EEA1 – Early endosome antigen 1 in Macaca fascicularis

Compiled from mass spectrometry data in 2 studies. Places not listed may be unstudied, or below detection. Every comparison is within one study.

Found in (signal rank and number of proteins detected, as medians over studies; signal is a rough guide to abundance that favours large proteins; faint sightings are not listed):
cerebral cortex: #490 of 5300 (1 study)
spinal cord: #490 of 5200 (1 study)

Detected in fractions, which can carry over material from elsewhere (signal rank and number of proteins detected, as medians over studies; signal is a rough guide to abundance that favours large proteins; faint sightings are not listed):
cerebral cortex, synaptosomes: #1500 of 7900 (1 study)